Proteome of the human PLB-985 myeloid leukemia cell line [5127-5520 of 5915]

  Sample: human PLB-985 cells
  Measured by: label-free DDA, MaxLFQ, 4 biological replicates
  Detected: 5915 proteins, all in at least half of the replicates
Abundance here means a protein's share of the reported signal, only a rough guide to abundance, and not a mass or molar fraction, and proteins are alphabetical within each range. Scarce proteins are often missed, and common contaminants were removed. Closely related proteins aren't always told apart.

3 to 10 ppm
  ABI3, ABI gene family member 3
  ABRAXAS1, BRCA1-A complex subunit Abraxas 1
  ACAD8, Isobutyryl-CoA dehydrogenase, mitochondrial
  ACADS, Short-chain specific acyl-CoA dehydrogenase, mitochondrial
  ADD2, Beta-adducin
  AIDA, Axin interactor, dorsalization-associated protein
  AKAP11, A-kinase anchor protein 11
  ANAPC10, Anaphase-promoting complex subunit 10
  ANKRD52, Serine/threonine-protein phosphatase 6 regulatory ankyrin repeat subunit C
  AP4E1, AP-4 complex subunit epsilon-1
  ARFRP1, ADP-ribosylation factor-related protein 1
  ARID3B, AT-rich interactive domain-containing protein 3B
  ARL11, ADP-ribosylation factor-like protein 11
  ARMH3, Armadillo-like helical domain-containing protein 3
  ARSA, Arylsulfatase A
  ASXL2, Putative Polycomb group protein ASXL2
  ATF6B, Cyclic AMP-dependent transcription factor ATF-6 beta
  ATF7, Cyclic AMP-dependent transcription factor ATF-7
  ATG9A, Autophagy-related protein 9A
  ATXN7L3B, Ataxin-7-like protein 3B
  AUH, Methylglutaconyl-CoA hydratase, mitochondrial
  AVL9, Late secretory pathway protein AVL9 homolog
  B4GALT1, Beta-1,4-galactosyltransferase 1
  B4GALT5, Beta-1,4-galactosyltransferase 5
  BCL7A, B-cell CLL/lymphoma 7 protein family member A
  BCL7B, B-cell CLL/lymphoma 7 protein family member B
  BEND3, BEN domain-containing protein 3
  BLOC1S1, Biogenesis of lysosome-related organelles complex 1 subunit 1
  BLTP2, Bridge-like lipid transfer protein family member 2
  BMP2K, BMP-2-inducible protein kinase
  BORCS5, BLOC-1-related complex subunit 5
  BORCS6, BLOC-1-related complex subunit 6
  BPGM, Bisphosphoglycerate mutase
  BPHL, Serine hydrolase BPHL
  C14orf119, Uncharacterized protein C14orf119
  C15orf40, UPF0235 protein C15orf40
  C17orf75, Protein Njmu-R1
  C1orf52, UPF0690 protein C1orf52
  CACUL1, CDK2-associated and cullin domain-containing protein 1
  CANT1, Soluble calcium-activated nucleotidase 1
  CAPN2, Calpain-2 catalytic subunit
  CCDC158, Coiled-coil domain-containing protein 158
  CCDC61, Centrosomal protein CCDC61
  CCNDBP1, Cyclin-D1-binding protein 1
  CCNY, Cyclin-Y
  CD300LF, CMRF35-like molecule 1
  CDC26, Anaphase-promoting complex subunit CDC26
  CDC7, Cell division cycle 7-related protein kinase
  CDCA7, Cell division cycle-associated protein 7
  CDCA7L, Cell division cycle-associated 7-like protein
  CDKN2AIPNL, CDKN2AIP N-terminal-like protein
  CDKN2C, Cyclin-dependent kinase 4 inhibitor C
  CENPH, Centromere protein H
  CENPQ, Centromere protein Q
  CEP97, Centrosomal protein of 97 kDa
  CHKA, Choline kinase alpha
  CHMP3, Charged multivesicular body protein 3
  CINP, Cyclin-dependent kinase 2-interacting protein
  CLASRP, CLK4-associating serine/arginine rich protein
  CLEC3B, Tetranectin
  CLK2, Dual specificity protein kinase CLK2
  CLSPN, Claspin
  CNOT6, CCR4-NOT transcription complex subunit 6
  CNOT8, CCR4-NOT transcription complex subunit 8
  COQ8B, Atypical kinase COQ8B, mitochondrial
  COX18, Cytochrome c oxidase assembly protein COX18, mitochondrial
  CPTP, Ceramide-1-phosphate transfer protein
  CRELD1, Protein disulfide isomerase CRELD1
  CTBS, Di-N-acetylchitobiase
  CTIF, CBP80/20-dependent translation initiation factor
  CTNND1, Catenin delta-1
  CYP2S1, Cytochrome P450 2S1
  CYTH4, Cytohesin-4
  D2HGDH, D-2-hydroxyglutarate dehydrogenase, mitochondrial
  DAPK3, Death-associated protein kinase 3
  DCAKD, Dephospho-CoA kinase domain-containing protein
  DESI2, Deubiquitinase DESI2
  DGKA, Diacylglycerol kinase alpha
  DGUOK, Deoxyguanosine kinase, mitochondrial
  DHRS4, Dehydrogenase/reductase SDR family member 4
  DHX34, Probable ATP-dependent RNA helicase DHX34
  DHX40, Probable ATP-dependent RNA helicase DHX40
  DIAPH3, Protein diaphanous homolog 3
  DIS3L, DIS3-like exonuclease 1
  DNAAF2, Protein kintoun
  DNAJB14, DnaJ homolog subfamily B member 14
  DNAJC1, DnaJ homolog subfamily C member 1
  DOCK5, Dedicator of cytokinesis protein 5
  DPH1, 2-(3-amino-3-carboxypropyl)histidine synthase subunit 1
  DPP8, Dipeptidyl peptidase 8
  DPY19L1, Protein C-mannosyl-transferase DPY19L1
  DTX3L, E3 ubiquitin-protein ligase DTX3L
  DVL2, Segment polarity protein dishevelled homolog DVL-2
  EDEM1, ER degradation-enhancing alpha-mannosidase-like protein 1
  EEF1AKMT2, EEF1A lysine methyltransferase 2
  EHBP1, EH domain-binding protein 1
  ELF2, ETS-related transcription factor Elf-2
  ENGASE, Cytosolic endo-beta-N-acetylglucosaminidase
  ENOSF1, Mitochondrial enolase superfamily member 1
  ERF, ETS domain-containing transcription factor ERF
  ERG28, Ergosterol biosynthetic protein 28 homolog
  ERICH1, Glutamate-rich protein 1
  ESCO2, N-acetyltransferase ESCO2
  FAM118A, Protein FAM118A
  FAM118B, Protein FAM118B
  FASTKD3, FAST kinase domain-containing protein 3, mitochondrial
  FBRSL1, Fibrosin-1-like protein
  FBXL12, F-box/LRR-repeat protein 12
  FBXL18, F-box/LRR-repeat protein 18
  FBXL19, F-box/LRR-repeat protein 19
  FBXL20, F-box/LRR-repeat protein 20
  FBXO45, F-box/SPRY domain-containing protein 1
  FCHO2, F-BAR domain only protein 2
  FCHSD2, F-BAR and double SH3 domains protein 2
  FGFR1OP2, FGFR1 oncogene partner 2
  FHIT, Bis(5'-adenosyl)-triphosphatase
  FLVCR1, Choline/ethanolamine transporter FLVCR1
  FOXP4, Forkhead box protein P4
  GALNT6, Polypeptide N-acetylgalactosaminyltransferase 6
  GDPGP1, GDP-D-glucose phosphorylase 1
  GEMIN7, Gem-associated protein 7
  GLMP, Glycosylated lysosomal membrane protein
  GLTP, Glycolipid transfer protein
  GOLGA8R, Golgin subfamily A member 8R
  GORAB, RAB6-interacting golgin
  GPN3, GPN-loop GTPase 3
  GRPEL2, GrpE protein homolog 2, mitochondrial
  GSTCD, Glutathione S-transferase C-terminal domain-containing protein
  GTPBP6, Putative GTP-binding protein 6
  GTSE1, G2 and S phase-expressed protein 1
  GXYLT1, Glucoside xylosyltransferase 1
  HAUS3, HAUS augmin-like complex subunit 3
  HAUS5, HAUS augmin-like complex subunit 5
  HAUS6, HAUS augmin-like complex subunit 6
  HDAC7, Histone deacetylase 7
  HEATR6, HEAT repeat-containing protein 6
  HECTD3, E3 ubiquitin-protein ligase HECTD3
  HLA-E, HLA class I histocompatibility antigen, alpha chain E
  HPS3, BLOC-2 complex member HPS3
  HSDL1, Inactive hydroxysteroid dehydrogenase-like protein 1
  HSH2D, Hematopoietic SH2 domain-containing protein
  HSP90AB4P, Putative heat shock protein HSP 90-beta 4
  HTATIP2, Protein HTATIP2
  HUS1, Checkpoint protein HUS1
  IFNGR1, Interferon gamma receptor 1
  IFT122, Intraflagellar transport protein 122 homolog
  IGFBP7, Insulin-like growth factor-binding protein 7
  IL2RG, Cytokine receptor common subunit gamma
  IRF2, Interferon regulatory factor 2
  ISCA1, Iron-sulfur cluster assembly 1 homolog, mitochondrial
  ISCA2, Iron-sulfur cluster assembly 2 homolog, mitochondrial
  ITPR3, Inositol 1,4,5-trisphosphate-gated calcium channel ITPR3
  ITPRID2, Protein ITPRID2
  JADE1, Protein Jade-1
  JAK1, Tyrosine-protein kinase JAK1
  JMJD1C, Probable JmjC domain-containing histone demethylation protein 2C
  JUND, Transcription factor JunD
  KALRN, Kalirin
  KANSL3, KAT8 regulatory NSL complex subunit 3
  KAT5, Histone acetyltransferase KAT5
  KAT6A, Histone acetyltransferase KAT6A
  KCTD12, BTB/POZ domain-containing protein KCTD12
  KDM4A, Lysine-specific demethylase 4A
  KDM4B, Lysine-specific demethylase 4B
  KIAA0319L, Dyslexia-associated protein KIAA0319-like protein
  KIF18B, Kinesin-like protein KIF18B
  KLF13, Krueppel-like factor 13
  KLHDC4, Kelch domain-containing protein 4
  KLHL11, Kelch-like protein 11
  KNSTRN, Small kinetochore-associated protein
  L3HYPDH, Trans-3-hydroxy-L-proline dehydratase
  LENG1, Leukocyte receptor cluster member 1
  LENG8, Leukocyte receptor cluster member 8
  LGALS12, Galectin-12
  LIN28B, Protein lin-28 homolog B
  LRG1, Leucine-rich alpha-2-glycoprotein
  LRMDA, Leucine-rich melanocyte differentiation-associated protein
  LRP2, Low-density lipoprotein receptor-related protein 2
  LST1, Leukocyte-specific transcript 1 protein
  MAD2L1BP, MAD2L1-binding protein
  MAP3K1, Mitogen-activated protein kinase kinase kinase 1
  MAP3K4, Mitogen-activated protein kinase kinase kinase 4
  MAP7, Ensconsin
  MAPK12, Mitogen-activated protein kinase 12
  MAPK8/MAPK10, Mitogen-activated protein kinase 8
  MCL1, Induced myeloid leukemia cell differentiation protein Mcl-1
  MED10, Mediator of RNA polymerase II transcription subunit 10
  MED30, Mediator of RNA polymerase II transcription subunit 30
  MED9, Mediator of RNA polymerase II transcription subunit 9
  MEIS1, Homeobox protein Meis1
  METTL15, 12S rRNA N(4)-cytidine methyltransferase METTL15
  MGRN1, E3 ubiquitin-protein ligase MGRN1
  MICALL2, MICAL-like protein 2
  MKNK1, MAP kinase-interacting serine/threonine-protein kinase 1
  MMS22L, Protein MMS22-like
  MON1B, Vacuolar fusion protein MON1 homolog B
  MPDU1, Mannose-P-dolichol utilization defect 1 protein
  MRM2, rRNA methyltransferase 2, mitochondrial
  MRPL51, Large ribosomal subunit protein mL51
  MRPS21, Small ribosomal subunit protein bS21m
  MRS2, Magnesium transporter MRS2 homolog, mitochondrial
  MRTFA, Myocardin-related transcription factor A
  MSL1, Male-specific lethal 1 homolog
  MTHFS, 5-formyltetrahydrofolate cyclo-ligase
  MTMR3, Phosphatidylinositol-3,5-bisphosphate 3-phosphatase MTMR3
  MTO1, 5-taurinomethyluridine-[tRNA] synthase subunit MTO1, mitochondrial
  MTSS2, Protein MTSS 2
  MUL1, Mitochondrial ubiquitin ligase activator of NFKB 1
  MX2, Interferon-induced GTP-binding protein Mx2
  MYC, Myc proto-oncogene protein
  MYO19, Unconventional myosin-XIX
  MZT1, Mitotic-spindle organizing protein 1
  N4BP1, NEDD4-binding protein 1
  N4BP2L2, NEDD4-binding protein 2-like 2
  NAA30, N-alpha-acetyltransferase 30
  NAA38, N-alpha-acetyltransferase 38, NatC auxiliary subunit
  NAAA, N-acylethanolamine-hydrolyzing acid amidase
  NADK, NAD kinase
  NARF, Nuclear prelamin A recognition factor
  NCOA6, Nuclear receptor coactivator 6
  NDFIP1, NEDD4 family-interacting protein 1
  NECTIN1, Nectin-1
  NEK3, Serine/threonine-protein kinase Nek3
  NEK6, Serine/threonine-protein kinase Nek6
  NHLRC3, NHL repeat-containing protein 3
  NKAPD1, Uncharacterized protein NKAPD1
  NKIRAS2, NF-kappa-B inhibitor-interacting Ras-like protein 2
  NME4, Nucleoside diphosphate kinase, mitochondrial
  NR2C2, Nuclear receptor subfamily 2 group C member 2
  NRAS, GTPase NRas
  NRM, Nurim
  NRROS, Transforming growth factor beta activator LRRC33
  NSMCE1, Non-structural maintenance of chromosomes element 1 homolog
  NT5DC2, 5'-nucleotidase domain-containing protein 2
  NT5DC3, 5'-nucleotidase domain-containing protein 3
  NUBPL, Iron-sulfur cluster transfer protein NUBPL
  NUDT3, Diphosphoinositol polyphosphate phosphohydrolase 1
  OAS3, 2'-5'-oligoadenylate synthase 3
  OTUD5, OTU domain-containing protein 5
  PACC1, Proton-activated chloride channel
  PAK4, Serine/threonine-protein kinase PAK 4
  PAN2, PAN2-PAN3 deadenylation complex catalytic subunit PAN2
  PCGF1, Polycomb group RING finger protein 1
  PCGF6, Polycomb group RING finger protein 6
  PDCL, Phosducin-like protein
  PDE3B, cGMP-inhibited 3',5'-cyclic phosphodiesterase 3B
  PDE6D, Retinal rod rhodopsin-sensitive cGMP 3',5'-cyclic phosphodiesterase subunit delta
  PDSS1, All trans-polyprenyl-diphosphate synthase PDSS1
  PDZD8, PDZ domain-containing protein 8
  PGPEP1, Pyroglutamyl-peptidase 1
  PGS1, CDP-diacylglycerol--glycerol-3-phosphate 3-phosphatidyltransferase, mitochondrial
  PI4K2A, Phosphatidylinositol 4-kinase type 2-alpha
  PITPNM1, Membrane-associated phosphatidylinositol transfer protein 1
  PKMYT1, Membrane-associated tyrosine- and threonine-specific cdc2-inhibitory kinase
  PKN2, Serine/threonine-protein kinase N2
  PKNOX1, Homeobox protein PKNOX1
  PLA2G15, Lysosomal phospholipase A and acyltransferase
  PLAU, Urokinase-type plasminogen activator
  PLD4, 5'-3' exonuclease PLD4
  PLEKHG4, Puratrophin-1
  PMS2, Mismatch repair endonuclease PMS2
  PPP2R2D, Serine/threonine-protein phosphatase 2A 55 kDa regulatory subunit B delta isoform
  PRDM10, PR domain zinc finger protein 10
  PRDM2, PR domain zinc finger protein 2
  PRRC2B, Protein PRRC2B
  PRUNE1, Exopolyphosphatase PRUNE1
  PSMC3IP, Homologous-pairing protein 2 homolog
  PTK2, Focal adhesion kinase 1
  PTTG1, Securin
  PURB, Transcriptional regulator protein Pur-beta
  QNG1, Queuosine 5'-phosphate N-glycosylase/hydrolase
  R3HCC1, R3H and coiled-coil domain-containing protein 1
  RAB33B, Ras-related protein Rab-33B
  RAB3A, Ras-related protein Rab-3A
  RABL2B/RABL2A, Rab-like protein 2B
  RASAL1, RasGAP-activating-like protein 1
  RASSF5, Ras association domain-containing protein 5
  RBM4B, RNA-binding protein 4B
  RC3H1, Roquin-1
  RCCD1, RCC1 domain-containing protein 1
  RELCH, RAB11-binding protein RELCH
  RIDA, 2-iminobutanoate/2-iminopropanoate deaminase
  RIN1, Ras and Rab interactor 1
  RNF170, E3 ubiquitin-protein ligase RNF170
  RNPC3, RNA-binding region-containing protein 3
  RUNX3, Runt-related transcription factor 3
  SCRN2, Secernin-2
  SCRN3, Secernin-3
  SDHD, Succinate dehydrogenase [ubiquinone] cytochrome b small subunit, mitochondrial
  SDR39U1, Epimerase family protein SDR39U1
  SENP6, Sentrin-specific protease 6
  SERINC3, Serine incorporator 3
  SERPINE2, Glia-derived nexin
  SGK3, Serine/threonine-protein kinase Sgk3
  SGPL1, Sphingosine-1-phosphate lyase 1
  SLC12A6, Solute carrier family 12 member 6
  SLC12A7, Solute carrier family 12 member 7
  SLC12A9, Solute carrier family 12 member 9
  SLC15A4, Solute carrier family 15 member 4
  SLC25A29, Mitochondrial basic amino acids transporter
  SLC25A40, Mitochondrial glutathione transporter SLC25A40
  SLC30A6, Zinc transporter 6
  SLC30A9, Proton-coupled zinc antiporter SLC30A9, mitochondrial
  SLC35A1, CMP-sialic acid transporter
  SLC35E1, Solute carrier family 35 member E1
  SLC39A6, Zinc transporter ZIP6
  SLCO4C1, Solute carrier organic anion transporter family member 4C1
  SMAD5, Mothers against decapentaplegic homolog 5
  SMG5, Nonsense-mediated mRNA decay factor SMG5
  SNRK, SNF-related serine/threonine-protein kinase
  SNRNP27, U4/U6.U5 small nuclear ribonucleoprotein 27 kDa protein
  SOWAHD, Ankyrin repeat domain-containing protein SOWAHD
  SP110, Sp110 nuclear body protein
  SPINT1, Kunitz-type protease inhibitor 1
  SPPL2A, Signal peptide peptidase-like 2A
  SPRYD7, SPRY domain-containing protein 7
  ST7, Suppressor of tumorigenicity 7 protein
  STARD3NL, STARD3 N-terminal-like protein
  STIM2, Stromal interaction molecule 2
  STK3, Serine/threonine-protein kinase 3
  TADA3, Transcriptional adapter 3
  TAF1, Transcription initiation factor TFIID subunit 1
  TAF12, Transcription initiation factor TFIID subunit 12
  TAF5L, TAF5-like RNA polymerase II p300/CBP-associated factor-associated factor 65 kDa subunit 5L
  TAF8, Transcription initiation factor TFIID subunit 8
  TAOK1, Serine/threonine-protein kinase TAO1
  TAOK2, Serine/threonine-protein kinase TAO2
  TAPT1, Transmembrane anterior posterior transformation protein 1 homolog
  TBC1D10C, Carabin
  TEFM, Transcription elongation factor, mitochondrial
  TENT4B, Terminal nucleotidyltransferase 4B
  TENT5A, Terminal nucleotidyltransferase 5A
  TGFBR1, TGF-beta receptor type-1
  TGFBRAP1, Transforming growth factor-beta receptor-associated protein 1
  THAP11, THAP domain-containing protein 11
  TLK1, Serine/threonine-protein kinase tousled-like 1
  TMEM128, Transmembrane protein 128
  TMEM223, Transmembrane protein 223
  TMEM230, Transmembrane protein 230
  TMEM245, Transmembrane protein 245
  TMEM69, Transmembrane protein 69
  TNFAIP3, Tumor necrosis factor alpha-induced protein 3
  TNFRSF1A, Tumor necrosis factor receptor superfamily member 1A
  TNFRSF1B, Tumor necrosis factor receptor superfamily member 1B
  TNFSF13B, Tumor necrosis factor ligand superfamily member 13B
  TOP3B, DNA topoisomerase 3-beta-1
  TP53BP2, Apoptosis-stimulating of p53 protein 2
  TPM1, Tropomyosin alpha-1 chain
  TPRN, Taperin
  TRAPPC10, Trafficking protein particle complex subunit 10
  TRAPPC6A, Trafficking protein particle complex subunit 6A
  TRIM11, E3 ubiquitin-protein ligase TRIM11
  TRIM38, E3 ubiquitin-protein ligase TRIM38
  TRNAU1AP, tRNA selenocysteine 1-associated protein 1
  TSC1, Hamartin
  TSEN34, tRNA-splicing endonuclease subunit Sen34
  TTC38, Tetratricopeptide repeat protein 38
  TUBGCP6, Gamma-tubulin complex component 6
  TWNK, Twinkle mtDNA helicase
  TYK2, Non-receptor tyrosine-protein kinase TYK2
  UBA7, Ubiquitin-like modifier-activating enzyme 7
  UBASH3B, Ubiquitin-associated and SH3 domain-containing protein B
  UBE2F, NEDD8-conjugating enzyme UBE2F
  UCKL1, Uridine-cytidine kinase-like 1
  UQCC3, Ubiquinol-cytochrome-c reductase complex assembly factor 3
  USF2, Upstream stimulatory factor 2
  VGLL4, Transcription cofactor vestigial-like protein 4
  VHL, von Hippel-Lindau disease tumor suppressor
  VPS50, Syndetin
  WASHC3, WASH complex subunit 3
  WDR81, WD repeat-containing protein 81
  WEE1, Wee1-like protein kinase
  WRAP53, Telomerase Cajal body protein 1
  WT1, Wilms tumor protein
  WWP2, NEDD4-like E3 ubiquitin-protein ligase WWP2
  YEATS2, YEATS domain-containing protein 2
  ZBTB17, Zinc finger and BTB domain-containing protein 17
  ZBTB33, Transcriptional regulator Kaiso
  ZBTB9, Zinc finger and BTB domain-containing protein 9
  ZDHHC2, Palmitoyltransferase ZDHHC2
  ZDHHC20, Palmitoyltransferase ZDHHC20
  ZFAND2B, AN1-type zinc finger protein 2B
  ZFX/ZFY, Zinc finger X-chromosomal protein
  ZHX1, Zinc fingers and homeoboxes protein 1
  ZMYND11, Zinc finger MYND domain-containing protein 11
  ZNF121, Zinc finger protein 121
  ZNF195, Zinc finger protein 195
  ZNF292, Zinc finger protein 292
  ZNF318, Zinc finger protein 318
  ZNF511, Zinc finger protein 511
  ZNF579, Zinc finger protein 579
  ZNF668, Zinc finger protein 668
  ZNF800, Zinc finger protein 800
  ZNRF2, E3 ubiquitin-protein ligase ZNRF2